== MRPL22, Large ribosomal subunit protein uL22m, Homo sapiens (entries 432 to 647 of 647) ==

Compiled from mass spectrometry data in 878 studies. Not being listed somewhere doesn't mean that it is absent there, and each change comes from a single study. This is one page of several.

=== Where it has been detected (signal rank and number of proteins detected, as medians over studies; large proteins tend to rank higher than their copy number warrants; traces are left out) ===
- hTERT RPE-1 cells | #3800 of 7800 (2 studies, 3800 to 3900)
- DKFZ-BT66 cells | #3300 of 5700 (1 study)
- SKOV3-IP1 cells | #3500 of 6300 (1 study)
- skin-derived mast cells | #2800 of 4100 (1 study)
- placenta barrier model | #3700 of 7000 (1 study)
- ARPE-19 cells | #3500 of 6600 (2 studies, 3200 to 3900)
- LGG275 astrocytoma cells | #3200 of 5300 (1 study)
- A549-hACE2 cells | #3600 of 6700 (1 study)
- hESC-derived organoids | #3700 of 7200 (1 study)
- H9 embryonic stem cells | #3000 of 4600 (1 study)
- TIG-3 cells | #3600 of 6700 (1 study)
- DAOY cells | #3400 of 5900 (2 studies, 3200 to 3600)
- D283 Med cells | #4300 of 9600 (1 study)
- Ewing sarcoma xenograft tumors (Homo sapiens with Mus musculus) | #3300 of 5600 (1 study)
- naive T cells | #3300 of 5400 (1 study)
- brain organoids (Homo sapiens with Oropouche virus) | #3200 of 5200 (1 study)
- cerebral cortex | #3300 of 5600 (3 studies, 3200 to 3900)
- iPSC-derived neural cells | #4100 of 8300 (1 study)
- H4 cells | #3200 of 5100 (1 study)
- cancer-associated fibroblasts | #3700 of 6700 (2 studies, 3500 to 3900)
- memory T cells | #3400 of 5500 (1 study)
- PLB-985 cells | #3500 of 5900 (1 study)
- LM3 cells | #3300 of 5300 (1 study)
- DKFZ-BT40 cells | #3400 of 5600 (1 study)
- CD4+CCR6- T cells | #3200 of 5000 (1 study)
- SD-1 cells | #3500 of 5700 (1 study)
- urothelial cells | #4000 of 7500 (1 study)
- HaCaT cells (Homo sapiens with Human alphaherpesvirus 1) | #3500 of 5800 (1 study)
- RCC4 cells | #3700 of 6300 (1 study)
- N/TERT keratinocytes | #3200 of 4700 (1 study)
- cultured adipocytes | #3600 of 6000 (1 study)
- ovarian clear cell carcinoma cells | #3600 of 6100 (1 study)
- HUVEC-CS cells | #3600 of 5900 (1 study)
- metastatic pancreatic ductal adenocarcinoma tumor | #3900 of 7000 (1 study)
- A549 cells (Homo sapiens with Severe acute respiratory syndrome coronavirus 2) | #3600 of 6000 (2 studies, 2700 to 4500)
- skin organoid epidermis | #3900 of 7100 (1 study)
- SEM cells | #4200 of 8100 (1 study)
- skull | #3400 of 5100 (1 study)
- iPSC-derived astrocytes (Homo sapiens with JC polyomavirus) | #4100 of 7600 (1 study)
- lentoid bodies | #4400 of 8700 (1 study)
- HPNE cells | #3300 of 4900 (1 study)
- organotypic epidermis | #4000 of 6700 (1 study)
- MOLT-4 cells | #3800 of 6100 (1 study)
- urothelial cells (Homo sapiens with BK polyomavirus) | #4200 of 7500 (1 study)
- pancreatic duct-like organoids | #3500 of 5200 (2 studies, 2900 to 4100)
- iPSC-derived macrophages | #4000 of 6400 (2 studies, 2500 to 5500)
- SIG-M5 cells | #3800 of 5800 (1 study)
- NCI-H929 cells | #4600 of 8500 (1 study)
- ME-1 cells | #3800 of 5800 (1 study)
- T-ALL cells | #4400 of 7500 (1 study)
- renal proximal tubular epithelial cells | #4400 of 7500 (1 study)
- renal proximal tubular epithelial cells (Homo sapiens with BK polyomavirus) | #4400 of 7500 (1 study)
- white matter | #4300 of 6900 (1 study)
- NB4 cells | #4000 of 6000 (1 study)
- OCI-AML5 cells | #4000 of 5900 (1 study)
- MM6 cells | #4100 of 5900 (1 study)
- exocrine pancreas parenchyma | #4000 of 5900 (1 study)
- JJN-3 cells | #4900 of 8400 (1 study)
- ML-2 cells | #4000 of 5800 (1 study)
- HCCLM3 cells | #4100 of 5800 (1 study)
- KG-1 cells | #4200 of 6000 (1 study)
- THP-1 macrophages (Homo sapiens with Vaccinia virus) | #4700 of 7200 (1 study)
- fibroblasts (Homo sapiens with Murine respirovirus) | #4700 of 7300 (1 study)
- OCI-Ly1 cells | #4900 of 7900 (1 study)
- mesangial cells | #4500 of 6800 (1 study)
- articular chondrocytes | #4700 of 7200 (1 study)
- LM2 cells | #4800 of 7400 (1 study)
- pancreatic tumor | #5100 of 8200 (2 studies, 4600 to 5600)
- KCNR cells | #5200 of 8700 (1 study)
- OVCAR-8 cells | #4600 of 6600 (1 study)
- KBM-7 cells | #4900 of 7500 (1 study)
- LNCaP AI cells | #4600 of 6700 (1 study)
- COR-L24 cells | #5200 of 8500 (1 study)
- RC-K8 cells | #5200 of 7800 (1 study)
- MAST109 cells | #5600 of 8700 (1 study)
- Mast97 cells | #5700 of 8700 (1 study)

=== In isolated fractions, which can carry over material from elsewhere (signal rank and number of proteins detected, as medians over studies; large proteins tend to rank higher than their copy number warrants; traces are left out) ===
- HEK293T cells, mitoribosomes | #23 of 580 (1 study)
- mammary epithelial cells, ribosomes | #110 of 880 (1 study)
- IMR-90 cells, soluble fraction | #460 of 7100 (1 study)
- U2OS cells, mitochondria-enriched membranes | #420 of 3900 (1 study)
- HEK293 cells, polysome fractions 9-10 | #380 of 2900 (1 study)
- HEK293 cells, mitochondria | #540 of 5600 (4 studies, 290 to 780)
- HEK293T cells, mitochondria | #380 of 2800 (3 studies, 300 to 580)
- DOK cells, migrasomes | #360 of 2300 (1 study)
- K562 cells, mitochondria soluble fraction | #360 of 2200 (1 study)
- umbilical vein endothelial cells, mitochondria | #440 of 2900 (1 study)
- T47D cells, mitochondria | #380 of 2100 (1 study)
- induced pluripotent stem cells, mitochondria-enriched membranes | #490 of 3300 (1 study)
- HAP1 cells, mitochondria | #490 of 2700 (1 study)
- MOLM-13 cells, mitochondria | #450 of 2100 (1 study)
- IMR-90 cells, insoluble fraction | #840 of 7300 (1 study)
- SH-SY5Y cells, mitochondria | #550 of 3000 (1 study)
- K562 cells, mitochondria | #590 of 3100 (1 study)
- HCT116 cells, mitochondria | #560 of 2700 (1 study)
- HEK293F cells, microsomes | #770 of 3500 (1 study)
- fibroblasts, mitochondria-enriched membranes | #750 of 3100 (1 study)
- umbilical vein endothelial cells, mitochondria (Homo sapiens with Acinetobacter baumannii) | #720 of 2600 (1 study)
- U2OS cells, mitochondrial membranes | #860 of 3600 (1 study)
- engineered vascular tissue, ECM-enriched extract (guanidine) | #1300 of 7800 (1 study)
- SK-N-AS cells, plasma membrane | #1000 of 4400 (1 study)
- MDA-MB-231 cells, membranes | #1100 of 4300 (1 study)
- BEAS-2B cells, cytoplasm | #1100 of 3800 (1 study)
- iPSC-derived cardiac fibroblast matrix, decellularized extracellular matrix | #1400 of 5700 (1 study)
- foreskin fibroblasts, cytoplasm | #1700 of 5900 (1 study)
- engineered vascular tissue, soluble extract | #2400 of 8100 (1 study)

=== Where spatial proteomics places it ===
- mitochondrion | U2OS cells, Flp-In 293 cells, MRC-5 cells, fibroblasts, HFFF2 cells, liver, HEK293 cells, THP-1 cells, iNeurons, iPSC-CMs, A549 cells

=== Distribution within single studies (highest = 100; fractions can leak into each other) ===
- thyroid cancer cells 100, biliary tract cancer cell lines 100, large intestine cancer cell lines 74, pancreas cancer cell lines 72, down to haematopoietic and lymphoid cancer cell lines 47
- BV-173 cells cell surface 100, RS4;11 cells cell surface 89, EBV B lymphoblastoid cells cell surface 72, BEL-1 cells cell surface 70, down to KOPN-8 cells cell surface 42
- HL-60 cells 100, SD-1 cells 64, PLB-985 cells 60, ME-1 cells 49, down to RS4;11 cells 19
- KYSE-270 cells 100, TT cells 83, SU.86.86 cells 74, COR-L24 cells 31
- fractions of trophectoderm stem cells: nanovesicles 100, whole 23
- CAL-33 cells 100, HEK293T cells 83, SK-N-AS cells 64, Jurkat cells 45
- Panc 10.05 cells 100, AsPC-1 cells 89, SW1990 cells 62, MIA PaCa-2 cells 56, down to HPAC cells 23
- OVSAHO cells 100, JHOC-5 cells 83, KURAMOCHI cells 79, A2780 cells 73, down to SK-OV-3 cells 44
- MCF10A cells 100, BT-549 cells 26, MDA-MB-231 cells 24
- fractions of HEK293T cells: REEP5-positive ER membrane vesicles 100, microsomes 51, whole 45
- fractions of HEK293T cells: SEC61b-positive ER membrane vesicles 100, whole 38, microsomes 36
- fractions of MDA-MB-231 cells: motile vesicles 100, blebbisomes 50, large extracellular vesicles 24, small extracellular vesicles 2

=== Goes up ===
- EBV infection (4 days) vs uninfected [primary B cells isolated from human peripheral blood and cultured]: 1.3× (n=3)
- EBV infection (7 days) vs uninfected [primary B cells isolated from human peripheral blood and cultured]: 1.5× (n=3)
- EBV infection (14 days) vs uninfected [primary B cells isolated from human peripheral blood and cultured]: 1.4× (n=3)
- EBV infection (28 days) vs uninfected [primary B cells isolated from human peripheral blood and cultured]: 1.4× (n=3)
- adipogenic differentiation (14 days) vs undifferentiated [human bone marrow-derived mesenchymal stromal cells expanded in culture]: 2.8× (n=5)
- cortical organoids (BrainPhys medium) vs undifferentiated iPSCs [10-week cortical organoids differentiated from human induced pluripotent stem cells vs human induced pluripotent stem cells (UCLiOO017-A-1 line)]: 2.2× (n=3)
- 30 days of differentiation vs undifferentiated stem cells [human neocortex-derived neuroepithelial stem cell cultures]: 1.5× (n=3)
- 60 days of differentiation vs undifferentiated stem cells [human neocortex-derived neuroepithelial stem cell cultures]: 2.2× (n=3)
- 90 days of differentiation vs undifferentiated stem cells [human neocortex-derived neuroepithelial stem cell cultures]: 2× (n=3)
- rosiglitazone vs solvent control [adipocytes differentiated in culture from stromal vascular fraction cells of human subcutaneous adipose tissue]: 2.8× (n=7)
- BRG1 knockout after 8 months vs early time point [human HCT116 colorectal cancer cells]: 1.4× (n=2)
- MFN2-FLAG re-expression vs MFN2 knockout [human HEK293 cells]: 1.6× (n=5)
- ATG12 knockout vs wild type [day-12 induced neurons derived from human H9 embryonic stem cells]: 1.5× (n=3)
- iPSC 201B7 vs parental dermal fibroblasts [human induced pluripotent stem cells 201B7 vs human dermal fibroblasts HDF1388 in culture]: 1.6× (n=3)
- day 60 vs day 5 of maturation, wild type [human iPSC-derived cardiomyocytes]: 3.5× (n=3)
- day 13 of differentiation vs day 0 iPSCs [human Ff-I01 iPSCs differentiated into hepatocyte-like cells in 2D culture]: 1.3× (n=3)
- day 17 of differentiation vs day 0 iPSCs [human Ff-I01 iPSCs differentiated into hepatocyte-like cells in 2D culture]: 1.8× (n=2)
- day 21 of differentiation vs day 0 iPSCs [human Ff-I01 iPSCs differentiated into hepatocyte-like cells in 2D culture]: 1.4× (n=3)
- imatinib-resistant ImR vs parental K562, both drug-free [human K562 chronic myeloid leukemia cells and their imatinib-resistant derivative ImR]: 1.9× (n=4)
- differentiation day 3 (72 h) vs proliferating myoblasts (day -1) [immortalized human KM155C25 skeletal muscle satellite cells]: 1.3× (n=3)
- differentiation day 4 (96 h) vs proliferating myoblasts (day -1) [immortalized human KM155C25 skeletal muscle satellite cells]: 1.4× (n=3)
- hepatocellular carcinoma tumor vs adjacent non-tumor tissue [liver tissue from patients with hepatocellular carcinoma]: 2× (n=124)
- hepatocellular carcinoma tumor vs adjacent non-tumorous liver [immune cell-depleted cell pellets (tumor, hepatocyte and stromal cells) from liver tissue of patients with hepatocellular carcinoma]: 1.7× (n=29)
- PRLX-93936 (500 nM, 10 h) vs DMSO [human PANC-1 pancreatic cancer cells]: 1.5× (n=3)
- FT671 vs DMSO, undifferentiated [human SH-SY5Y neuroblastoma cells]: 1.5× (n=3)
- Semliki Forest virus infection vs mock [human THP-1 cells]: 1.6× (n=4)
- MVA infection (12 h) vs mock-infected (12 h) [PMA-differentiated human THP-1 macrophages]: 1.5× (n=2)
- MVA infection with cytosine arabinoside (12 h) vs mock-infected (12 h) [PMA-differentiated human THP-1 macrophages]: 1.4× (n=2)

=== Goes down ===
- PRDX6 knockdown vs control siRNA [human A549 lung carcinoma cells]: quantified only in Control (n=3)
- LPS (24 h) vs untreated [differentiated polarized monolayers of human ARPE-19 cells]: 2.2× (n=3)
- osteogenic induction for 14 days vs growth medium (day 0), mock control cells [human ASC/TERT1 adipose-derived mesenchymal stem cells carrying an empty vector]: 1.6× (n=3)
- BT-549 triple-negative breast cancer cells vs non-tumorigenic MCF-10A cells [human BT-549 breast cancer cells vs human MCF-10A breast epithelial cells]: 3.8× (n=9)
- IMT1 (24 h) vs untreated [cultured human cancer cells]: 2× (n=5)
- IMT1 (48 h) vs untreated [cultured human cancer cells]: 1.9× (n=5)
- IMT1 (96 h) vs untreated [cultured human cancer cells]: 2.5× (n=5)
- day 43 vs day 0 of differentiation [human cerebral organoids derived from stem cells]: 1.4× (n=4)
- 40 µM berberine vs DMSO control [human DLD-1 colon cancer cells]: 2.2× (n=3, technical repeats)
- GC7 vs untreated [human DU145 prostate cancer cells]: 4.4× (n=3)
- embryoid bodies vs iPSCs [embryoid bodies differentiated from human hi12 iPSCs vs human hi12 induced pluripotent stem cells]: 1.3× (n=3)
- GTPBP8 knockout vs wild type [mitochondria isolated from human HEK293 cells]: 1.6× (n=3)
- MFN2 knockout vs wild type [human HEK293 cells]: 1.7× (n=5)
- COX6B1 knockout vs wild type [human HEK293 cells]: 2× (n=3)
- ATP5F1B knockout vs wild type [human HEK293 cells]: 1.9× (n=3)
- doxycycline-induced SPG7 E409Q vs uninduced (DMSO) [human HEK cells with inducible His-tagged SPG7]: 1.7× (n=5)
- chronic heat stress 39 °C for 4 days vs 37 °C, Hsp90α knockout [human HEK293T cells]: 2× (n=3)
- chronic heat stress 39 °C for 4 days vs 37 °C, Hsp90β knockout [human HEK293T cells]: 2× (n=3)
- 10 µM tebufenpyrad vs DMSO control, 24 h [differentiated human HepaRG liver cells]: 2.4× (n=3)
- day 12 of hepatogenic differentiation vs day 0 undifferentiated [human induced pluripotent stem cells undergoing hepatogenic differentiation]: 1.8× (n=4)
- HNF4A DNA-binding domain deletion vs wild type, at day 16 [immature hepatocytes (day 16 of differentiation) derived from human embryonic stem cells]: 1.7× (n=4)
- sodium butyrate (0.5 mM, 5 days) vs undifferentiated [human HL-60 clone 15 cells]: 1.6× (n=4)
- GC7 vs untreated [human LNCaP prostate cancer cells]: 3.5× (n=3)
- day 15 of differentiation vs day 0, wild type [human LUHMES cells differentiated towards neurons in culture]: 1.9× (n=3)
- TR-57 (150 nM, 48 h) vs DMSO vehicle [human MDA-MB-231 triple-negative breast cancer cells]: 2.5× (n=11)
- MDA-MB-231 triple-negative breast cancer cells vs non-tumorigenic MCF-10A cells [human MDA-MB-231 breast cancer cells vs human MCF-10A breast epithelial cells]: 4× (n=9)
- BCL2 inhibitor (72 h) vs DMSO [human high-grade serous ovarian cancer cells]: 1.5× (n=3)
- PC3 prostate cancer cells vs benign RWPE-1 cells, both in MEM [human PC3 prostate cancer cells vs human RWPE-1 benign prostate epithelial cells]: 1.9× (n=3)
- 10 µM TBBPA vs DMSO (8 days) [in vitro differentiated human SGBS adipocytes]: 2.2× (n=4)

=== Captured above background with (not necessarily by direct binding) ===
- TMEM192-HA Lyso-IP of wild type cells vs cells without HA tag [anti-HA Lyso-IP from human ARPE19 cells]: quantified only in wild type (n=4)
- GFP-ELOF1 pull-down vs GFP alone, after UV [GFP pull-downs from chromatin-enriched fractions of human cells]: quantified only in ELOF1 UV (n=4)
- mutant GFP-ELOF1 pull-down vs GFP alone, untreated [GFP pull-downs from chromatin-enriched fractions of human cells]: quantified only in ELOF1 mutant (n=4)
- LNA phosphorothioate SSO pull-down vs beads alone [streptavidin bead pull-downs from lysates of differentiated human KM571 muscle cells]: quantified only in LNA SSO (n=3)
- 2'MOE phosphorothioate SSO pull-down vs beads alone [streptavidin bead pull-downs from lysates of differentiated human KM571 muscle cells]: quantified only in 2'MOE SSO (n=3)
- tcDNA phosphorothioate SSO pull-down vs beads alone [streptavidin bead pull-downs from lysates of differentiated human KM571 muscle cells]: quantified only in tcDNA SSO (n=3)
- tcDNA TSB-T3 pull-down vs beads alone [streptavidin bead pull-downs from lysates of differentiated human KM571 muscle cells]: quantified only in tcDNA TSB-T3 (n=3)
- BirA*-ARGLU1 pull-down vs BirA* alone, both vehicle-treated [BioID streptavidin pull-downs of BirA*-ARGLU1 from human Flp-In T-REx 293 cells vs streptavidin pull-downs of BirA* control from human Flp-In T-REx 293 cells]: quantified only in ARGLU1 vehicle (n=2)
- hnRNP U immunoprecipitation vs control IgG [immunoprecipitates from cytoplasmic extracts of human HCT116 cells]: quantified only in hnRNP U IP (n=4)
- anti-p62 immunoprecipitation vs IgG control, tetrasomy 5 cells with DMSO [immunoprecipitates from human HCT116 colon carcinoma cells]: quantified only in 5/4 p62 DMSO (n=4)
- anti-p62 immunoprecipitation vs IgG control, tetrasomy 5 cells with bafilomycin A1 [immunoprecipitates from human HCT116 colon carcinoma cells]: quantified only in 5/4 p62 BafA1 (n=4)
- UV crosslinked vs non-crosslinked [poly(A) RNA-bound proteins from mitochondria isolated from 4-thiouridine-labelled human HEK293e cells]: quantified only in crosslinked (n=3)
- SH-SZT2 pull-down (starved) vs SH-GFP pull-down [anti-Strep pull-downs from human HEK293 Flp-In T-REx cells inducibly expressing SH-tagged bait]: 7.6× (n=6)
- KAT6A wild-type pull-down vs GFP alone [anti-FLAG pull-downs from human HEK293 cells stably expressing FLAG-HA-tagged proteins]: quantified only in KAT6A wild-type (n=2)
- KAT6A WH1 KQ-AA mutant pull-down vs GFP alone [anti-FLAG pull-downs from human HEK293 cells stably expressing FLAG-HA-tagged proteins]: quantified only in KAT6A WH1 mutant (n=3)
- MTS-APEX2 labelling pull-down vs negative control [streptavidin pull-downs of biotin-labelled proteins from human HEK293 cells expressing mitochondrial matrix-targeted APEX2]: quantified only in MTS-APEX2 (n=3)
- anti-SSBP1 antibody vs control IgG [antibody-guided proximity-labeling pull-downs from human HEK293T cells]: 7.1× (n=3)
- NDUFAB1-FLAG pull-down vs wild-type control pull-down [anti-FLAG pull-downs from human HEK293T cells]: 3.5× (n=3)
- GTPBP5::FLAG pull-down vs control HEK293T FLAG pull-down [anti-FLAG pull-downs from mitochondria of human HEK293T Flp-In T-REx cells]: 25× (n=2)
- H1.2 pull-down vs empty beads [Strep-Tactin pull-downs from human HEK293T cell lysate]: 140× (n=3)
- H1.2 pull-down vs beads only [Strep-tag pull-downs from human HEK293T cell lysate with recombinant H1.2 bait vs Strep-tag pull-downs from human HEK293T cell lysate with no bait protein]: 200× (n=3)
- Af1521 beads vs empty beads, with wild-type PARP14 expressed [Af1521 macrodomain pull-downs from human HEK293T cells expressing YFP-PARP14 vs empty control-bead pull-downs from human HEK293T cells expressing YFP-PARP14]: quantified only in WT Af1521 (n=5, technical repeats)
- Flag-YTHDC1 pull-down vs empty vector pull-down [anti-FLAG pull-downs from human HEK293T cells]: 4× (n=3)
- HA-tagged IGF2BP2 pull-down vs empty-vector control pull-down, mock-infected [anti-HA pull-downs from human Huh7.5 hepatoma cells]: quantified only in IGF2BP2 mock (n=5)
- HA-tagged IGF2BP2 pull-down vs empty-vector control pull-down, Zika virus-infected [anti-HA pull-downs from human Huh7.5 hepatoma cells]: quantified only in IGF2BP2 ZIKV (n=5)
- MBD3-3xFLAG pull-down vs untagged control pull-down [anti-FLAG pull-downs from nuclear extract of human induced pluripotent stem cells]: quantified only in MBD3-FLAG (n=3)
- HOTAIR probe pull-down vs LacZ probe pull-down [ChIRP pull-downs with HOTAIR probes from UV-crosslinked human MCF7 cells vs ChIRP pull-downs with LacZ control probes from UV-crosslinked human MCF7 cells]: quantified only in HOTAIR (n=3)
- SRSF7-GFP pull-down vs GFP alone, both with DMSO-free untreated cells [anti-GFP pull-downs from human MDA-MB-231 cells expressing SRSF7-GFP vs anti-GFP pull-downs from human MDA-MB-231 cells expressing GFP]: 4.7× (n=4)
- 673A-MA probe pull-down vs DMSO no-probe control [streptavidin pull-downs from human cells with doxycycline-induced NRAS Q61R expression after 14 days of senescence induction]: quantified only in 673A-MA probe (n=4)
- FLAG-CT45 pull-down vs FLAG alone [anti-FLAG pull-downs from human OVCAR5 cells]: quantified only in FLAG-CT45 (n=3)
- TurboID-TRIM52 pull-down vs TurboID-EGFP pull-down, both with epoxomicin [streptavidin pull-downs of biotinylated proteins from human RKO cells expressing TurboID-TRIM52 vs streptavidin pull-downs of biotinylated proteins from human RKO cells expressing TurboID-EGFP]: 4.6× (n=3)
- FLAG-MRG15 wild type pull-down vs empty vector, no UV [anti-FLAG pull-downs from human U2OS cells overexpressing N-terminally FLAG-tagged constructs]: quantified only in WT no UV (n=2)

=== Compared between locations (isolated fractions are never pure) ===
- immune-enriched vs tumor-enriched cellular neighborhood [archival FFPE triple-negative breast cancer tissue, laser-microdissected cellular neighborhoods]: 1.7× lower (n=4)
- membrane/organelle fraction vs cytosol, resting cells [Homo sapiens CD4+ T cells]: 3.6× higher (n=3)
- nuclear vs cytoplasmic fraction, mock-infected [Homo sapiens foreskin fibroblasts]: 1.8× lower (n=3)
- immortalized HCMEC/D3 cells vs primary HBMVEC [Homo sapiens]: 1.5× lower (n=3)
- nuclear fraction vs cytoplasmic fraction [Homo sapiens HEK293F cells]: 1.8× higher (n=4)
- HepG2 cells vs PH5CH hepatocytes [Homo sapiens]: 1.7× higher (n=3)
- MoVes vs small EVs [extracellular vesicles from human MDA-MB-231 breast cancer cells]: 57× higher (n=3)
- nucleus vs whole cell input [human neural stem cells]: 1.6× lower (n=4)
- nucleus vs cytosol [human neural stem cells]: 1.5× lower (n=4)